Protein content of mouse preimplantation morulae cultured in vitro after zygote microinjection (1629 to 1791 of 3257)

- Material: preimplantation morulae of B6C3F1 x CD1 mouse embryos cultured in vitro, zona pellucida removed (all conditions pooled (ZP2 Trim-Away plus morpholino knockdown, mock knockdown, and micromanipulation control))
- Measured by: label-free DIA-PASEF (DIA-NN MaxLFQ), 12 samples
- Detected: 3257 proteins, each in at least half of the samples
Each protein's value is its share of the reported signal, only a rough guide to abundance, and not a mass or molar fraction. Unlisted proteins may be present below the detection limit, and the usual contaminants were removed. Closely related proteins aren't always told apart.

{"rank": 1629, "symbol": "Cirbp", "description": "Cold-inducible RNA-binding protein", "abundance (ppm)": 66}
{"rank": 1630, "symbol": "Cars1", "description": "Cysteine--tRNA ligase, cytoplasmic", "abundance (ppm)": 66}
{"rank": 1631, "symbol": "Rpl15", "description": "Large ribosomal subunit protein eL15", "abundance (ppm)": 66}
{"rank": 1632, "symbol": "Mrto4", "description": "mRNA turnover protein 4 homolog", "abundance (ppm)": 66}
{"rank": 1633, "symbol": "Denr", "description": "Density-regulated protein", "abundance (ppm)": 66}
{"rank": 1634, "symbol": "Gldc", "description": "Glycine dehydrogenase (decarboxylating), mitochondrial", "abundance (ppm)": 65}
{"rank": 1635, "symbol": "Eipr1", "description": "EARP and GARP complex-interacting protein 1", "abundance (ppm)": 65}
{"rank": 1636, "symbol": "Bcas2", "description": "Pre-mRNA-splicing factor SPF27", "abundance (ppm)": 65}
{"rank": 1637, "symbol": "Sdc4", "description": "Syndecan-4", "abundance (ppm)": 65}
{"rank": 1638, "symbol": "Pbld2", "description": "Phenazine biosynthesis-like domain-containing protein 2", "abundance (ppm)": 65}
{"rank": 1639, "symbol": "Clu", "description": "Clusterin", "abundance (ppm)": 65}
{"rank": 1640, "symbol": "Serpinb5", "description": "Serpin B5", "abundance (ppm)": 65}
{"rank": 1641, "symbol": "Erlin2", "description": "Erlin-2", "abundance (ppm)": 65}
{"rank": 1642, "symbol": "Tbcb", "description": "Tubulin-folding cofactor B", "abundance (ppm)": 65}
{"rank": 1643, "symbol": "Txlna", "description": "Alpha-taxilin", "abundance (ppm)": 65}
{"rank": 1644, "symbol": "Ncbp1", "description": "Nuclear cap-binding protein subunit 1", "abundance (ppm)": 65}
{"rank": 1645, "symbol": "Abhd10", "description": "Palmitoyl-protein thioesterase ABHD10, mitochondrial", "abundance (ppm)": 65}
{"rank": 1646, "symbol": "Ndufa6", "description": "NADH dehydrogenase [ubiquinone] 1 alpha subcomplex subunit 6", "abundance (ppm)": 65}
{"rank": 1647, "symbol": "Aimp2", "description": "Aminoacyl tRNA synthase complex-interacting multifunctional protein 2", "abundance (ppm)": 65}
{"rank": 1648, "symbol": "Ddah2", "description": "Putative hydrolase DDAH2", "abundance (ppm)": 65}
{"rank": 1649, "symbol": "Pdcl3", "description": "Phosducin-like protein 3", "abundance (ppm)": 65}
{"rank": 1650, "symbol": "Rb1cc1", "description": "RB1-inducible coiled-coil protein 1", "abundance (ppm)": 65}
{"rank": 1651, "symbol": "Naa38", "description": "N-alpha-acetyltransferase 38, NatC auxiliary subunit", "abundance (ppm)": 65}
{"rank": 1652, "symbol": "Atxn10", "description": "Ataxin-10", "abundance (ppm)": 65}
{"rank": 1653, "symbol": "Stat3", "description": "Signal transducer and activator of transcription 3", "abundance (ppm)": 65}
{"rank": 1654, "symbol": "Xpo7", "description": "Exportin-7", "abundance (ppm)": 64}
{"rank": 1655, "symbol": "Gdap2", "description": "Ganglioside-induced differentiation-associated protein 2", "abundance (ppm)": 64}
{"rank": 1656, "symbol": "Wdr73", "description": "Integrator complex assembly factor WDR73", "abundance (ppm)": 64}
{"rank": 1657, "symbol": "Gsta5", "description": "Glutathione S-transferase", "abundance (ppm)": 64}
{"rank": 1658, "symbol": "Syf2", "description": "Pre-mRNA-splicing factor SYF2", "abundance (ppm)": 64}
{"rank": 1659, "symbol": "Mad1l1", "description": "Mitotic spindle assembly checkpoint protein MAD1", "abundance (ppm)": 64}
{"rank": 1660, "symbol": "Csad", "description": "Cysteine sulfinic acid decarboxylase", "abundance (ppm)": 64}
{"rank": 1661, "symbol": "Bag3", "description": "BAG family molecular chaperone regulator 3", "abundance (ppm)": 64}
{"rank": 1662, "symbol": "Thoc3", "description": "THO complex subunit 3", "abundance (ppm)": 64}
{"rank": 1663, "symbol": "Ass1", "description": "Argininosuccinate synthase", "abundance (ppm)": 64}
{"rank": 1664, "symbol": "Snw1", "description": "SNW domain-containing protein 1", "abundance (ppm)": 64}
{"rank": 1665, "symbol": "Ppfibp2", "description": "Liprin-beta-2", "abundance (ppm)": 64}
{"rank": 1666, "symbol": "Epcam", "description": "Epithelial cell adhesion molecule", "abundance (ppm)": 64}
{"rank": 1667, "symbol": "Ehd1", "description": "EH domain-containing protein 1", "abundance (ppm)": 64}
{"rank": 1668, "symbol": "Trip13", "description": "Pachytene checkpoint protein 2 homolog", "abundance (ppm)": 64}
{"rank": 1669, "symbol": "Naa30", "description": "N-alpha-acetyltransferase 30", "abundance (ppm)": 64}
{"rank": 1670, "symbol": "Hmox2", "description": "Heme oxygenase 2", "abundance (ppm)": 63}
{"rank": 1671, "symbol": "Ermp1", "description": "Endoplasmic reticulum metallopeptidase 1", "abundance (ppm)": 63}
{"rank": 1672, "symbol": "Prpsap2", "description": "Phosphoribosyl pyrophosphate synthase-associated protein 2", "abundance (ppm)": 63}
{"rank": 1673, "symbol": "Gtf2a1", "description": "Transcription initiation factor IIA subunit 1", "abundance (ppm)": 63}
{"rank": 1674, "symbol": "Tdrkh", "description": "Tudor and KH domain-containing protein", "abundance (ppm)": 63}
{"rank": 1675, "symbol": "Rcc1", "description": "Regulator of chromosome condensation", "abundance (ppm)": 63}
{"rank": 1676, "symbol": "Shmt1", "description": "Serine hydroxymethyltransferase, cytosolic", "abundance (ppm)": 63}
{"rank": 1677, "symbol": "Atp5mf", "description": "ATP synthase F(0) complex subunit f, mitochondrial", "abundance (ppm)": 63}
{"rank": 1678, "symbol": "Rflnb", "description": "Refilin-B", "abundance (ppm)": 63}
{"rank": 1679, "symbol": "Arglu1", "description": "Arginine and glutamate-rich protein 1", "abundance (ppm)": 63}
{"rank": 1680, "symbol": "Eif3d", "description": "Eukaryotic translation initiation factor 3 subunit D", "abundance (ppm)": 63}
{"rank": 1681, "symbol": "Lman1", "description": "Protein ERGIC-53", "abundance (ppm)": 63}
{"rank": 1682, "symbol": "Lamtor5", "description": "Ragulator complex protein LAMTOR5", "abundance (ppm)": 63}
{"rank": 1683, "symbol": "Slc5a6", "description": "Sodium-dependent multivitamin transporter", "abundance (ppm)": 63}
{"rank": 1684, "symbol": "Edc4", "description": "Enhancer of mRNA-decapping protein 4", "abundance (ppm)": 63}
{"rank": 1685, "symbol": "Pts", "description": "6-pyruvoyl tetrahydrobiopterin synthase", "abundance (ppm)": 63}
{"rank": 1686, "symbol": "Akap8", "description": "A-kinase anchor protein 8", "abundance (ppm)": 63}
{"rank": 1687, "symbol": "Nhlrc2", "description": "NHL repeat-containing protein 2", "abundance (ppm)": 63}
{"rank": 1688, "symbol": "Rbmxl1", "description": "RNA binding motif protein, X-linked-like-1", "abundance (ppm)": 63}
{"rank": 1689, "symbol": "Isca1", "description": "Iron-sulfur cluster assembly 1 homolog, mitochondrial", "abundance (ppm)": 62}
{"rank": 1690, "symbol": "Snrnp200", "description": "U5 small nuclear ribonucleoprotein 200 kDa helicase", "abundance (ppm)": 62}
{"rank": 1691, "symbol": "Nfyc", "description": "Nuclear transcription factor Y subunit gamma", "abundance (ppm)": 62}
{"rank": 1692, "symbol": "Smu1", "description": "WD40 repeat-containing protein SMU1", "abundance (ppm)": 62}
{"rank": 1693, "symbol": "Ptges2", "description": "Prostaglandin E synthase 2", "abundance (ppm)": 62}
{"rank": 1694, "symbol": "Usp48", "description": "Ubiquitin carboxyl-terminal hydrolase 48", "abundance (ppm)": 62}
{"rank": 1695, "symbol": "Kpna3", "description": "Importin subunit alpha-4", "abundance (ppm)": 62}
{"rank": 1696, "symbol": "Yap1", "description": "Transcriptional coactivator YAP1", "abundance (ppm)": 62}
{"rank": 1697, "symbol": "Ccdc124", "description": "Coiled-coil domain-containing protein 124", "abundance (ppm)": 62}
{"rank": 1698, "symbol": "Rpl18a", "description": "Large ribosomal subunit protein eL20", "abundance (ppm)": 62}
{"rank": 1699, "symbol": "Anapc10", "description": "Anaphase-promoting complex subunit 10", "abundance (ppm)": 62}
{"rank": 1700, "symbol": "Ap1m2", "description": "AP-1 complex subunit mu-2", "abundance (ppm)": 62}
{"rank": 1701, "symbol": "Bcap31", "description": "B-cell receptor-associated protein 31", "abundance (ppm)": 62}
{"rank": 1702, "symbol": "Anxa5", "description": "Annexin A5", "abundance (ppm)": 62}
{"rank": 1703, "symbol": "Cat", "description": "Catalase", "abundance (ppm)": 62}
{"rank": 1704, "symbol": "Rnf20", "description": "E3 ubiquitin-protein ligase BRE1A", "abundance (ppm)": 62}
{"rank": 1705, "symbol": "Arf6", "description": "ADP-ribosylation factor 6", "abundance (ppm)": 62}
{"rank": 1706, "symbol": "Prpsap1", "description": "Phosphoribosyl pyrophosphate synthase-associated protein 1", "abundance (ppm)": 62}
{"rank": 1707, "symbol": "Asns", "description": "Asparagine synthetase [glutamine-hydrolyzing]", "abundance (ppm)": 62}
{"rank": 1708, "symbol": "Pwp1", "description": "Periodic tryptophan protein 1 homolog", "abundance (ppm)": 62}
{"rank": 1709, "symbol": "Acot9", "description": "Acyl-coenzyme A thioesterase 9, mitochondrial", "abundance (ppm)": 62}
{"rank": 1710, "symbol": "Phax", "description": "Phosphorylated adapter RNA export protein", "abundance (ppm)": 61}
{"rank": 1711, "symbol": "Stk4", "description": "Serine/threonine-protein kinase 4", "abundance (ppm)": 61}
{"rank": 1712, "symbol": "Prpf4", "description": "U4/U6 small nuclear ribonucleoprotein Prp4", "abundance (ppm)": 61}
{"rank": 1713, "symbol": "Ubxn7", "description": "UBX domain-containing protein 7", "abundance (ppm)": 61}
{"rank": 1714, "symbol": "Flvcr2", "description": "Choline/ethanolamine transporter FLVCR2", "abundance (ppm)": 61}
{"rank": 1715, "symbol": "Got2", "description": "Aspartate aminotransferase, mitochondrial", "abundance (ppm)": 61}
{"rank": 1716, "symbol": "Echdc1", "description": "Ethylmalonyl-CoA decarboxylase", "abundance (ppm)": 61}
{"rank": 1717, "symbol": "Atp2b1", "description": "Plasma membrane calcium-transporting ATPase 1", "abundance (ppm)": 61}
{"rank": 1718, "symbol": "Luc7l3", "description": "Luc7-like protein 3", "abundance (ppm)": 61}
{"rank": 1719, "symbol": "Bax", "description": "Apoptosis regulator BAX", "abundance (ppm)": 61}
{"rank": 1720, "symbol": "Snap29", "description": "Synaptosomal-associated protein 29", "abundance (ppm)": 61}
{"rank": 1721, "symbol": "Sf3b2", "description": "Splicing factor 3B subunit 2", "abundance (ppm)": 61}
{"rank": 1722, "symbol": "Nup37", "description": "Nucleoporin Nup37", "abundance (ppm)": 61}
{"rank": 1723, "symbol": "Nck1", "description": "SH2/SH3 adapter protein Nck1", "abundance (ppm)": 61}
{"rank": 1724, "symbol": "Txlng", "description": "Gamma-taxilin", "abundance (ppm)": 61}
{"rank": 1725, "symbol": "Dbi", "description": "Acyl-CoA-binding protein", "abundance (ppm)": 61}
{"rank": 1726, "symbol": "Rpl32", "description": "Large ribosomal subunit protein eL32", "abundance (ppm)": 61}
{"rank": 1727, "symbol": "Thnsl1", "description": "Threonine synthase-like 1", "abundance (ppm)": 60}
{"rank": 1728, "symbol": "Smarce1", "description": "SWI/SNF-related matrix-associated actin-dependent regulator of chromatin subfamily E member 1", "abundance (ppm)": 60}
{"rank": 1729, "symbol": "Idi1", "description": "Isopentenyl-diphosphate Delta-isomerase 1", "abundance (ppm)": 60}
{"rank": 1730, "symbol": "Cnot2", "description": "CCR4-NOT transcription complex subunit 2", "abundance (ppm)": 60}
{"rank": 1731, "symbol": "Tor1aip1", "description": "Torsin-1A-interacting protein 1", "abundance (ppm)": 60}
{"rank": 1732, "symbol": "Calu", "description": "Calumenin", "abundance (ppm)": 60}
{"rank": 1733, "symbol": "Katna1", "description": "Katanin p60 ATPase-containing subunit A1", "abundance (ppm)": 60}
{"rank": 1734, "symbol": "Nsun2", "description": "RNA cytosine C(5)-methyltransferase NSUN2", "abundance (ppm)": 60}
{"rank": 1735, "symbol": "Dhx15", "description": "ATP-dependent RNA helicase DHX15", "abundance (ppm)": 60}
{"rank": 1736, "symbol": "Get4", "description": "Golgi to ER traffic protein 4 homolog", "abundance (ppm)": 60}
{"rank": 1737, "symbol": "Dnpep", "description": "Aspartyl aminopeptidase", "abundance (ppm)": 60}
{"rank": 1738, "symbol": "Mrrf", "description": "Ribosome-recycling factor, mitochondrial", "abundance (ppm)": 60}
{"rank": 1739, "symbol": "Seh1l", "description": "Nucleoporin SEH1", "abundance (ppm)": 60}
{"rank": 1740, "symbol": "Atp6v1e1", "description": "V-type proton ATPase subunit E 1", "abundance (ppm)": 60}
{"rank": 1741, "symbol": "Nars1", "description": "Asparagine--tRNA ligase, cytoplasmic", "abundance (ppm)": 59}
{"rank": 1742, "symbol": "Plpbp", "description": "Pyridoxal phosphate homeostasis protein", "abundance (ppm)": 59}
{"rank": 1743, "symbol": "Mrpl22", "description": "Large ribosomal subunit protein uL22m", "abundance (ppm)": 59}
{"rank": 1744, "symbol": "Mgme1", "description": "Mitochondrial genome maintenance exonuclease 1", "abundance (ppm)": 59}
{"rank": 1745, "symbol": "Hgs", "description": "Hepatocyte growth factor-regulated tyrosine kinase substrate", "abundance (ppm)": 59}
{"rank": 1746, "symbol": "Ndufs4", "description": "NADH dehydrogenase [ubiquinone] iron-sulfur protein 4, mitochondrial", "abundance (ppm)": 59}
{"rank": 1747, "symbol": "Pgm1", "description": "Phosphoglucomutase-1", "abundance (ppm)": 59}
{"rank": 1748, "symbol": "Spc25", "description": "Kinetochore protein Spc25", "abundance (ppm)": 59}
{"rank": 1749, "symbol": "Sarnp", "description": "SAP domain-containing ribonucleoprotein", "abundance (ppm)": 59}
{"rank": 1750, "symbol": "Safb", "description": "Scaffold attachment factor B1", "abundance (ppm)": 59}
{"rank": 1751, "symbol": "Zranb2", "description": "Zinc finger Ran-binding domain-containing protein 2", "abundance (ppm)": 59}
{"rank": 1752, "symbol": "Emc2", "description": "ER membrane protein complex subunit 2", "abundance (ppm)": 59}
{"rank": 1753, "symbol": "Rpl27", "description": "Large ribosomal subunit protein eL27", "abundance (ppm)": 59}
{"rank": 1754, "symbol": "Slc25a20", "description": "Mitochondrial carnitine/acylcarnitine carrier protein", "abundance (ppm)": 59}
{"rank": 1755, "symbol": "Ugp2", "description": "UTP--glucose-1-phosphate uridylyltransferase", "abundance (ppm)": 59}
{"rank": 1756, "symbol": "Rwdd4", "description": "RWD domain-containing protein 4", "abundance (ppm)": 59}
{"rank": 1757, "symbol": "Sorbs1", "description": "Sorbin and SH3 domain-containing protein 1", "abundance (ppm)": 59}
{"rank": 1758, "symbol": "Ap2b1", "description": "AP-2 complex subunit beta", "abundance (ppm)": 59}
{"rank": 1759, "symbol": "Fscn1", "description": "Fascin", "abundance (ppm)": 58}
{"rank": 1760, "symbol": "Rps17", "description": "Small ribosomal subunit protein eS17", "abundance (ppm)": 58}
{"rank": 1761, "symbol": "Nit1", "description": "Deaminated glutathione amidase", "abundance (ppm)": 58}
{"rank": 1762, "symbol": "Isy1", "description": "Pre-mRNA-splicing factor ISY1 homolog", "abundance (ppm)": 58}
{"rank": 1763, "symbol": "Pip4k2c", "description": "Phosphatidylinositol 5-phosphate 4-kinase type-2 gamma", "abundance (ppm)": 58}
{"rank": 1764, "symbol": "Tomm20", "description": "Mitochondrial import receptor subunit TOM20 homolog", "abundance (ppm)": 58}
{"rank": 1765, "symbol": "Wdr75", "description": "WD repeat-containing protein 75", "abundance (ppm)": 58}
{"rank": 1766, "symbol": "Ctsz", "description": "Cathepsin Z", "abundance (ppm)": 58}
{"rank": 1767, "symbol": "Hras", "description": "GTPase HRas", "abundance (ppm)": 58}
{"rank": 1768, "symbol": "Uba3", "description": "NEDD8-activating enzyme E1 catalytic subunit", "abundance (ppm)": 58}
{"rank": 1769, "symbol": "Mrpl44", "description": "Large ribosomal subunit protein mL44", "abundance (ppm)": 58}
{"rank": 1770, "symbol": "Fbxw13", "description": "F-box and WD-40 domain protein 13", "abundance (ppm)": 58}
{"rank": 1771, "symbol": "Ap1s1", "description": "AP-1 complex subunit sigma-1A", "abundance (ppm)": 58}
{"rank": 1772, "symbol": "Aamp", "description": "Angio-associated migratory cell protein", "abundance (ppm)": 57}
{"rank": 1773, "symbol": "Gripap1", "description": "GRIP1-associated protein 1", "abundance (ppm)": 57}
{"rank": 1774, "symbol": "Rps3a", "description": "Small ribosomal subunit protein eS1", "abundance (ppm)": 57}
{"rank": 1775, "symbol": "Anxa11", "description": "Annexin A11", "abundance (ppm)": 57}
{"rank": 1776, "symbol": "Cotl1", "description": "Coactosin-like protein", "abundance (ppm)": 57}
{"rank": 1777, "symbol": "Spag1", "description": "Sperm-associated antigen 1", "abundance (ppm)": 57}
{"rank": 1778, "symbol": "Dcun1d5", "description": "DCN1-like protein 5", "abundance (ppm)": 57}
{"rank": 1779, "symbol": "Cstf1", "description": "Cleavage stimulation factor subunit 1", "abundance (ppm)": 57}
{"rank": 1780, "symbol": "Atg4b", "description": "Cysteine protease ATG4B", "abundance (ppm)": 57}
{"rank": 1781, "symbol": "Bpnt1", "description": "3'(2'),5'-bisphosphate nucleotidase 1", "abundance (ppm)": 57}
{"rank": 1782, "symbol": "Ssna1", "description": "Microtubule nucleation factor SSNA1", "abundance (ppm)": 57}
{"rank": 1783, "symbol": "Dda1", "description": "DET1- and DDB1-associated protein 1", "abundance (ppm)": 57}
{"rank": 1784, "symbol": "Tial1", "description": "Nucleolysin TIAR", "abundance (ppm)": 57}
{"rank": 1785, "symbol": "Pdcd10", "description": "Programmed cell death protein 10", "abundance (ppm)": 57}
{"rank": 1786, "symbol": "Ubl7", "description": "Ubiquitin-like protein 7", "abundance (ppm)": 57}
{"rank": 1787, "symbol": "Msh2", "description": "DNA mismatch repair protein Msh2", "abundance (ppm)": 57}
{"rank": 1788, "symbol": "Oat", "description": "Ornithine aminotransferase, mitochondrial", "abundance (ppm)": 56}
{"rank": 1789, "symbol": "Ccz1", "description": "Vacuolar fusion protein CCZ1 homolog", "abundance (ppm)": 56}
{"rank": 1790, "symbol": "Gja1", "description": "Gap junction alpha-1 protein", "abundance (ppm)": 56}
{"rank": 1791, "symbol": "Sirt1", "description": "NAD-dependent protein deacetylase sirtuin-1", "abundance (ppm)": 56}